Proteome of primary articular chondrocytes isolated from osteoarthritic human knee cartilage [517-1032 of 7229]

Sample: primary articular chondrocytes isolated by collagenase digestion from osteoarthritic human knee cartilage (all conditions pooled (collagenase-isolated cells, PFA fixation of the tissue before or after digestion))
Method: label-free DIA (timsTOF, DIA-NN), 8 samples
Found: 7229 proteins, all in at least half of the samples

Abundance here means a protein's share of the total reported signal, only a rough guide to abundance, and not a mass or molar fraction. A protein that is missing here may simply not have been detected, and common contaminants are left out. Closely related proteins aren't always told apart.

MAOB [P27338]: 440 ppm; PGM2 [Q96G03]: 440 ppm; PURA [Q00577]: 440 ppm; CCT6A [P40227]: 440 ppm; BLVRA [P53004]: 430 ppm; FUBP1 [Q96AE4]: 430 ppm; PSMD3 [O43242]: 430 ppm; GNB1 [P62873]: 430 ppm; ATP5PO [P48047]: 430 ppm; GPX1 [P07203]: 430 ppm.
VAPA [Q9P0L0]: 430 ppm; AK4 [P27144]: 430 ppm; RPL26 [P61254]: 430 ppm; SCRN1 [Q12765]: 430 ppm; MPI [P34949]: 430 ppm; SOD3 [P08294]: 430 ppm; SEPTIN7 [Q16181]: 430 ppm; CHAD [O15335]: 430 ppm; ATIC [P31939]: 430 ppm; RPS17 [P08708]: 430 ppm.
CLTB [P09497]: 420 ppm; ERP29 [P30040]: 420 ppm; CCT4 [P50991]: 420 ppm; EPRS1 [P07814]: 420 ppm; SCAF1 [Q9H7N4]: 420 ppm; RPL5 [P46777]: 420 ppm; PSMA4 [P25789]: 420 ppm; ATP1B1 [P05026]: 420 ppm; PSMA2 [P25787]: 410 ppm; MT1G [P13640]: 410 ppm.
CALM1/CALM2/CALM3 [P0DP23]: 410 ppm; HNRNPH3 [P31942]: 410 ppm; TUBB4B [P68371]: 410 ppm; TPD52L1 [Q16890]: 410 ppm; HADHA [P40939]: 410 ppm; UFM1 [P61960]: 410 ppm; BGN [P21810]: 410 ppm; CAPS [Q13938]: 410 ppm; CCT5 [P48643]: 400 ppm; PPP4R3A [Q6IN85]: 400 ppm.
MYDGF [Q969H8]: 400 ppm; HSD17B12 [Q53GQ0]: 400 ppm; DCTN4 [Q9UJW0]: 400 ppm; ARCN1 [P48444]: 400 ppm; ANP32A [P39687]: 400 ppm; EIF3G [O75821]: 400 ppm; CILP2 [Q8IUL8]: 400 ppm; PDXK [O00764]: 400 ppm; CD47 [Q08722]: 400 ppm; ATL3 [Q6DD88]: 400 ppm.
PGRMC1 [O00264]: 400 ppm; FARSB [Q9NSD9]: 390 ppm; SYNCRIP [O60506]: 390 ppm; PSMB3 [P49720]: 390 ppm; PMM2 [O15305]: 390 ppm; NARS1 [O43776]: 390 ppm; CILP [O75339]: 390 ppm; TXNDC17 [Q9BRA2]: 390 ppm; MTOR [P42345]: 390 ppm; CNDP2 [Q96KP4]: 380 ppm.
HNRNPH2 [P55795]: 380 ppm; COPB1 [P53618]: 380 ppm; MYL12B [O14950]: 380 ppm; CAPZA1 [P52907]: 380 ppm; KPNB1 [Q14974]: 380 ppm; TMX4 [Q9H1E5]: 380 ppm; AGL [P35573]: 380 ppm; LAMP1 [P11279]: 380 ppm; CLTA [P09496]: 380 ppm; MOGS [Q13724]: 380 ppm.
PCMT1 [P22061]: 380 ppm; ALDH18A1 [P54886]: 380 ppm; PSME2 [Q9UL46]: 370 ppm; COPB2 [P35606]: 370 ppm; PDCD6IP [Q8WUM4]: 370 ppm; SUMF2 [Q8NBJ7]: 370 ppm; FABP3 [P05413]: 370 ppm; CLIC4 [Q9Y696]: 370 ppm; CIRBP [Q14011]: 370 ppm; GORASP2 [Q9H8Y8]: 370 ppm.
REEP5 [Q00765]: 370 ppm; RBMX [P38159]: 370 ppm; CUTA [O60888]: 360 ppm; GUSB [P08236]: 360 ppm; ITIH6 [Q6UXX5]: 360 ppm; PSMC6 [P62333]: 360 ppm; CAMK2D [Q13557]: 360 ppm; CHI3L1 [P36222]: 360 ppm; EMD [P50402]: 360 ppm; SEC31A [O94979]: 360 ppm.
SSR3 [Q9UNL2]: 360 ppm; FKBP2 [P26885]: 360 ppm; VPS35 [Q96QK1]: 360 ppm; YWHAB [P31946]: 360 ppm; IMPA1 [P29218]: 360 ppm; TCP1 [P17987]: 360 ppm; IDH2 [P48735]: 360 ppm; USP5 [P45974]: 350 ppm; AP2A1 [O95782]: 350 ppm; MTPN [P58546]: 350 ppm.
HDHD2 [Q9H0R4]: 350 ppm; COL1A2 [P08123]: 350 ppm; MAGT1 [Q9H0U3]: 350 ppm; G6PD [P11413]: 350 ppm; PHB2 [Q99623]: 350 ppm; SSBP1 [Q04837]: 350 ppm; PSMD11 [O00231]: 350 ppm; RPS12 [P25398]: 350 ppm; HEXA [P06865]: 350 ppm; LMAN1 [P49257]: 350 ppm.
NHLRC2 [Q8NBF2]: 340 ppm; SRP14 [P37108]: 340 ppm; CMAS [Q8NFW8]: 340 ppm; PSMB4 [P28070]: 340 ppm; CLINT1 [Q14677]: 340 ppm; PABPC1 [P11940]: 340 ppm; RAB5B [P61020]: 340 ppm; EIF6 [P56537]: 340 ppm; RAB11B [Q15907]: 340 ppm; HADHB [P55084]: 340 ppm.
TMED4 [Q7Z7H5]: 340 ppm; POGLUT3 [Q7Z4H8]: 340 ppm; EIF2S3 [P41091]: 340 ppm; UBE2I [P63279]: 340 ppm; ARHGAP1 [Q07960]: 340 ppm; DCTN2 [Q13561]: 330 ppm; CLPTM1L [Q96KA5]: 330 ppm; PRRC1 [Q96M27]: 330 ppm; PTGES3 [Q15185]: 330 ppm; CRIP1 [P50238]: 330 ppm.
RCN1 [Q15293]: 330 ppm; ANXA11 [P50995]: 330 ppm; SET [Q01105]: 330 ppm; OAT [P04181]: 330 ppm; VDAC3 [Q9Y277]: 330 ppm; SEPTIN9 [Q9UHD8]: 330 ppm; VTA1 [Q9NP79]: 320 ppm; SEC61B [P60468]: 320 ppm; PNP [P00491]: 320 ppm; ZPR1 [O75312]: 320 ppm.
CCT7 [Q99832]: 320 ppm; PAICS [P22234]: 320 ppm; HNRNPF [P52597]: 320 ppm; PFKM [P08237]: 320 ppm; SRSF6 [Q13247]: 320 ppm; STK39 [Q9UEW8]: 320 ppm; HNRNPDL [O14979]: 320 ppm; RARS1 [P54136]: 320 ppm; RNPEP [Q9H4A4]: 320 ppm; NEBL [O76041]: 320 ppm.
GLG1 [Q92896]: 320 ppm; CALU [O43852]: 320 ppm; SLC25A1 [P53007]: 320 ppm; RPL35 [P42766]: 320 ppm; HNRNPUL2 [Q1KMD3]: 310 ppm; PSMC5 [P62195]: 310 ppm; CAVIN3 [Q969G5]: 310 ppm; SRSF1 [Q07955]: 310 ppm; HADH [Q16836]: 310 ppm; SCP2 [P22307]: 310 ppm.
ACO1 [P21399]: 310 ppm; CSE1L [P55060]: 310 ppm; COPE [O14579]: 310 ppm; PPIC [P45877]: 310 ppm; TSN [Q15631]: 310 ppm; GOT1 [P17174]: 310 ppm; EIF4A3 [P38919]: 310 ppm; PACSIN2 [Q9UNF0]: 310 ppm; NDRG2 [Q9UN36]: 310 ppm; PAFAH1B1 [P43034]: 300 ppm.
SEPTIN8 [Q92599]: 300 ppm; MLEC [Q14165]: 300 ppm; COLGALT2 [Q8IYK4]: 300 ppm; GNPDA1 [P46926]: 300 ppm; TNS3 [Q68CZ2]: 300 ppm; HNRNPA0 [Q13151]: 300 ppm; SCFD2 [Q8WU76]: 300 ppm; FERMT2 [Q96AC1]: 300 ppm; TBL2 [Q9Y4P3]: 300 ppm; FAM3C [Q92520]: 300 ppm.
PSMB6 [P28072]: 300 ppm; SLC1A4 [P43007]: 300 ppm; SSB [P05455]: 300 ppm; DAD1 [P61803]: 300 ppm; DDX5 [P17844]: 300 ppm; KRT8 [P05787]: 300 ppm; CYB5R1 [Q9UHQ9]: 300 ppm; C11orf54 [Q9H0W9]: 300 ppm; ADSS2 [P30520]: 300 ppm; DNPEP [Q9ULA0]: 300 ppm.
MTHFD1 [P11586]: 290 ppm; VPS29 [Q9UBQ0]: 290 ppm; EEF1E1 [O43324]: 290 ppm; SYPL1 [Q16563]: 290 ppm; PHB1 [P35232]: 290 ppm; DHX9 [Q08211]: 290 ppm; PRAF2 [O60831]: 290 ppm; SPR [P35270]: 290 ppm; HSD17B10 [Q99714]: 290 ppm; RTCB [Q9Y3I0]: 290 ppm.
RPL38 [P63173]: 290 ppm; PGRMC2 [O15173]: 290 ppm; EIF2S1 [P05198]: 290 ppm; SNRPD2 [P62316]: 290 ppm; FKBP3 [Q00688]: 290 ppm; COLGALT1 [Q8NBJ5]: 290 ppm; RSU1 [Q15404]: 290 ppm; GARS1 [P41250]: 290 ppm; RAD23B [P54727]: 290 ppm; FAH [P16930]: 290 ppm.
RTN4 [Q9NQC3]: 290 ppm; HYOU1 [Q9Y4L1]: 280 ppm; NEDD8 [Q15843]: 280 ppm; FKBP9 [O95302]: 280 ppm; GNB4 [Q9HAV0]: 280 ppm; RAB5A [P20339]: 280 ppm; MYO1D [O94832]: 280 ppm; FKBP1A [P62942]: 280 ppm; ATP1B3 [P54709]: 280 ppm; ACTR1A [P61163]: 280 ppm.
RO60 [P10155]: 280 ppm; NQO2 [P16083]: 280 ppm; PSMC2 [P35998]: 280 ppm; TMEM263 [Q8WUH6]: 280 ppm; PPP2R1A [P30153]: 280 ppm; NAP1L4 [Q99733]: 280 ppm; COMT [P21964]: 280 ppm; MECP2 [P51608]: 280 ppm; TPP1 [O14773]: 280 ppm; IMPDH2 [P12268]: 280 ppm.
GALM [Q96C23]: 270 ppm; AMPD2 [Q01433]: 270 ppm; RAB14 [P61106]: 270 ppm; NIF3L1 [Q9GZT8]: 270 ppm; MPST [P25325]: 270 ppm; MAPK1 [P28482]: 270 ppm; TUBA3E [Q6PEY2]: 270 ppm; RPL32 [P62910]: 270 ppm; RPL36 [Q9Y3U8]: 270 ppm; LRP1 [Q07954]: 270 ppm.
SEC13 [P55735]: 270 ppm; ATP2B4 [P23634]: 270 ppm; FABP5 [Q01469]: 270 ppm; EWSR1 [Q01844]: 270 ppm; PRPSAP1 [Q14558]: 270 ppm; RPL37A [P61513]: 270 ppm; GLS [O94925]: 270 ppm; DDX1 [Q92499]: 270 ppm; ACSL4 [O60488]: 270 ppm; EIF3L [Q9Y262]: 270 ppm.
SUN2 [Q9UH99]: 270 ppm; TMED2 [Q15363]: 270 ppm; RUVBL1 [Q9Y265]: 270 ppm; SAR1A [Q9NR31]: 260 ppm; SLC25A11 [Q02978]: 260 ppm; RHOB [P62745]: 260 ppm; NSFL1C [Q9UNZ2]: 260 ppm; UFL1 [O94874]: 260 ppm; LMAN2 [Q12907]: 260 ppm; SP100 [P23497]: 260 ppm.
ETF1 [P62495]: 260 ppm; ASL [P04424]: 260 ppm; GALNT2 [Q10471]: 260 ppm; RAB33B [Q9H082]: 260 ppm; TPR [P12270]: 260 ppm; SERPINB9 [P50453]: 260 ppm; CRKL [P46109]: 260 ppm; ITGA5 [P08648]: 260 ppm; DCN [P07585]: 260 ppm; PPA1 [Q15181]: 260 ppm.
HPRT1 [P00492]: 260 ppm; HMGB3 [O15347]: 260 ppm; ACADVL [P49748]: 260 ppm; SEC61A1 [P61619]: 260 ppm; P3H1 [Q32P28]: 260 ppm; EIF3D [O15371]: 260 ppm; PSAP [P07602]: 260 ppm; RBBP7 [Q16576]: 250 ppm; MAGED2 [Q9UNF1]: 250 ppm; UAP1 [Q16222]: 250 ppm.
EIF4H [Q15056]: 250 ppm; MANF [P55145]: 250 ppm; ARPC5 [O15511]: 250 ppm; BZW1 [Q7L1Q6]: 250 ppm; CHCHD2 [Q9Y6H1]: 250 ppm; ILF2 [Q12905]: 250 ppm; AP2B1 [P63010]: 250 ppm; CORO1B [Q9BR76]: 250 ppm; PFDN2 [Q9UHV9]: 250 ppm; SARNP [P82979]: 250 ppm.
STT3B [Q8TCJ2]: 250 ppm; REXO2 [Q9Y3B8]: 250 ppm; OXSR1 [O95747]: 250 ppm; ELAVL1 [Q15717]: 250 ppm; U2SURP [O15042]: 250 ppm; MAN2A1 [Q16706]: 250 ppm; HEXB [P07686]: 250 ppm; FMOD [Q06828]: 250 ppm; DDAH1 [O94760]: 250 ppm; ELOB [Q15370]: 250 ppm.
RAB5C [P51148]: 250 ppm; HSPA4 [P34932]: 250 ppm; IAH1 [Q2TAA2]: 250 ppm; ATP5F1C [P36542]: 250 ppm; TFG [Q92734]: 250 ppm; LUM [P51884]: 250 ppm; SQOR [Q9Y6N5]: 250 ppm; RAB10 [P61026]: 250 ppm; GAR1 [Q9NY12]: 240 ppm; WARS1 [P23381]: 240 ppm.
SLC35B2 [Q8TB61]: 240 ppm; VPS26A [O75436]: 240 ppm; PPT1 [P50897]: 240 ppm; IPO5 [O00410]: 240 ppm; EPB41L2 [O43491]: 240 ppm; PSMD2 [Q13200]: 240 ppm; PCOLCE2 [Q9UKZ9]: 240 ppm; DDX6 [P26196]: 240 ppm; EIF3E [P60228]: 240 ppm; APEX1 [P27695]: 240 ppm.
SRP9 [P49458]: 240 ppm; SNU13 [P55769]: 240 ppm; ACTA1 [P68133]: 240 ppm; CDC37 [Q16543]: 240 ppm; LRPAP1 [P30533]: 240 ppm; HNRNPUL1 [Q9BUJ2]: 240 ppm; DOCK5 [Q9H7D0]: 240 ppm; CD44 [P16070]: 240 ppm; SLC25A24 [Q6NUK1]: 240 ppm; G3BP1 [Q13283]: 240 ppm.
MTDH [Q86UE4]: 240 ppm; GLTP [Q9NZD2]: 240 ppm; UBE2N [P61088]: 240 ppm; MAP2K2 [P36507]: 240 ppm; ERH [P84090]: 240 ppm; HINT1 [P49773]: 240 ppm; PA2G4 [Q9UQ80]: 240 ppm; ARL3 [P36405]: 240 ppm; HSPB6 [O14558]: 240 ppm; CDC42BPB [Q9Y5S2]: 240 ppm.
CRYL1 [Q9Y2S2]: 240 ppm; ABCF2 [Q9UG63]: 240 ppm; ACY1 [Q03154]: 240 ppm; DCTD [P32321]: 230 ppm; TNS1 [Q9HBL0]: 230 ppm; EIF3M [Q7L2H7]: 230 ppm; PSMC1 [P62191]: 230 ppm; CASK [O14936]: 230 ppm; ACAT2 [Q9BWD1]: 230 ppm; TM9SF3 [Q9HD45]: 230 ppm.
DNM1L [O00429]: 230 ppm; USP14 [P54578]: 230 ppm; CPSF7 [Q8N684]: 230 ppm; XPNPEP1 [Q9NQW7]: 230 ppm; TUFM [P49411]: 230 ppm; TXNL1 [O43396]: 230 ppm; PTGES [O14684]: 230 ppm; PDLIM4 [P50479]: 230 ppm; U2AF1 [Q01081]: 230 ppm; VPS4A [Q9UN37]: 230 ppm.
KIF13B [Q9NQT8]: 230 ppm; AP2A2 [O94973]: 230 ppm; EIF3A [Q14152]: 230 ppm; GPD2 [P43304]: 230 ppm; ATP5PB [P24539]: 230 ppm; ACO2 [Q99798]: 230 ppm; PSMD6 [Q15008]: 230 ppm; MAT2A [P31153]: 230 ppm; NANS [Q9NR45]: 230 ppm; DDX46 [Q7L014]: 220 ppm.
MTA2 [O94776]: 220 ppm; ALDH6A1 [Q02252]: 220 ppm; SF1 [Q15637]: 220 ppm; COL9A2 [Q14055]: 220 ppm; TKFC [Q3LXA3]: 220 ppm; CAST [P20810]: 220 ppm; MAP3K3 [Q99759]: 220 ppm; LSM3 [P62310]: 220 ppm; SERBP1 [Q8NC51]: 220 ppm; SDF4 [Q9BRK5]: 220 ppm.
YWHAH [Q04917]: 220 ppm; LANCL1 [O43813]: 220 ppm; AK2 [P54819]: 220 ppm; PSMD4 [P55036]: 220 ppm; PPP2CB [P62714]: 220 ppm; UCHL3 [P15374]: 220 ppm; ACAT1 [P24752]: 220 ppm; CRTAP [O75718]: 220 ppm; TBCA [O75347]: 220 ppm; NUCB1 [Q02818]: 220 ppm.
SPCS2 [Q15005]: 220 ppm; GNAS [Q5JWF2]: 220 ppm; C3 [P01024]: 220 ppm; GSTM5 [P46439]: 220 ppm; ME1 [P48163]: 220 ppm; TPPP3 [Q9BW30]: 220 ppm; PSMD1 [Q99460]: 220 ppm; API5 [Q9BZZ5]: 220 ppm; LIMS1 [P48059]: 220 ppm; CAB39L [Q9H9S4]: 220 ppm.
DHX15 [O43143]: 210 ppm; SLC44A2 [Q8IWA5]: 210 ppm; PSMC4 [P43686]: 210 ppm; SPPL2A [Q8TCT8]: 210 ppm; BCLAF1 [Q9NYF8]: 210 ppm; EIF3C [Q99613]: 210 ppm; CBX1 [P83916]: 210 ppm; SUCLG1 [P53597]: 210 ppm; TRIM28 [Q13263]: 210 ppm; STRAP [Q9Y3F4]: 210 ppm.
NAGK [Q9UJ70]: 210 ppm; LXN [Q9BS40]: 210 ppm; PGK2 [P07205]: 210 ppm; ZMPSTE24 [O75844]: 210 ppm; ANP32E [Q9BTT0]: 210 ppm; CEPT1 [Q9Y6K0]: 210 ppm; UBE2V2 [Q15819]: 210 ppm; APMAP [Q9HDC9]: 210 ppm; SCAMP2 [O15127]: 210 ppm; P4HA2 [O15460]: 210 ppm.
ALDH2 [P05091]: 210 ppm; ENOPH1 [Q9UHY7]: 210 ppm; PSMD12 [O00232]: 210 ppm; MACROH2A2 [Q9P0M6]: 210 ppm; ECH1 [Q13011]: 210 ppm; ERC1 [Q8IUD2]: 210 ppm; PSMD9 [O00233]: 210 ppm; SRSF7 [Q16629]: 210 ppm; EIF3F [O00303]: 210 ppm; IKBIP [Q70UQ0]: 210 ppm.
PLCD1 [P51178]: 210 ppm; BLMH [Q13867]: 210 ppm; TM9SF4 [Q92544]: 210 ppm; NAXE [Q8NCW5]: 210 ppm; COPZ2 [Q9P299]: 200 ppm; PRKRA [O75569]: 200 ppm; MAPRE1 [Q15691]: 200 ppm; COPZ1 [P61923]: 200 ppm; TUBB2B [Q9BVA1]: 200 ppm; DIS3L2 [Q8IYB7]: 200 ppm.
SEC24D [O94855]: 200 ppm; MYL9 [P24844]: 200 ppm; GLUD1 [P00367]: 200 ppm; PDIA5 [Q14554]: 200 ppm; LSM8 [O95777]: 200 ppm; ETFB [P38117]: 200 ppm; CTTN [Q14247]: 200 ppm; PTPA [Q15257]: 200 ppm; ARF6 [P62330]: 200 ppm; FKBP7 [Q9Y680]: 200 ppm.
UTRN [P46939]: 200 ppm; CD63 [P08962]: 200 ppm; AIMP2 [Q13155]: 200 ppm; NAPA [P54920]: 200 ppm; FBL [P22087]: 200 ppm; ATP6V1A [P38606]: 200 ppm; RBBP4 [Q09028]: 200 ppm; RTRAF [Q9Y224]: 200 ppm; TMX1 [Q9H3N1]: 200 ppm; PGM3 [O95394]: 200 ppm.
SYNPO [Q8N3V7]: 200 ppm; LSM2 [Q9Y333]: 200 ppm; HYI [Q5T013]: 200 ppm; OCIAD1 [Q9NX40]: 200 ppm; HIP1 [O00291]: 200 ppm; SLC25A13 [Q9UJS0]: 200 ppm; XPO1 [O14980]: 200 ppm; GLRX [P35754]: 200 ppm; CZIB [Q9NWV4]: 200 ppm; RER1 [O15258]: 200 ppm.
UGGT1 [Q9NYU2]: 200 ppm; PIK3R1 [P27986]: 200 ppm; CTSZ [Q9UBR2]: 200 ppm; EIF4G1 [Q04637]: 200 ppm; MARS1 [P56192]: 200 ppm; PRKDC [P78527]: 200 ppm; TNFRSF11B [O00300]: 190 ppm; ITGB1 [P05556]: 190 ppm; OGDH [Q02218]: 190 ppm; KHSRP [Q92945]: 190 ppm.
DLST [P36957]: 190 ppm; PLP2 [Q04941]: 190 ppm; NSF [P46459]: 190 ppm; GMPPA [Q96IJ6]: 190 ppm; LIMA1 [Q9UHB6]: 190 ppm; TBC1D5 [Q92609]: 190 ppm; EIF3I [Q13347]: 190 ppm; QDPR [P09417]: 190 ppm; OTUB1 [Q96FW1]: 190 ppm; COX6B1 [P14854]: 190 ppm.
KDSR [Q06136]: 190 ppm; PSMD13 [Q9UNM6]: 190 ppm; CS [O75390]: 190 ppm; SNX5 [Q9Y5X3]: 190 ppm; KARS1 [Q15046]: 190 ppm; RPL36A [P83881]: 190 ppm; RRAS [P10301]: 190 ppm; SRSF9 [Q13242]: 190 ppm; PEPD [P12955]: 190 ppm; TOLLIP [Q9H0E2]: 190 ppm.
U2AF2 [P26368]: 190 ppm; ALDH7A1 [P49419]: 190 ppm; HSD17B4 [P51659]: 190 ppm; DYNLRB1 [Q9NP97]: 190 ppm; SNX3 [O60493]: 190 ppm; TRA2B [P62995]: 190 ppm; NPTN [Q9Y639]: 190 ppm; CARHSP1 [Q9Y2V2]: 190 ppm; ERLIN2 [O94905]: 190 ppm; APEH [P13798]: 190 ppm.
VAMP3 [Q15836]: 190 ppm; SLTM [Q9NWH9]: 190 ppm; SEPHS1 [P49903]: 190 ppm; ACTG2 [P63267]: 190 ppm; CYC1 [P08574]: 190 ppm; LAMP2 [P13473]: 190 ppm.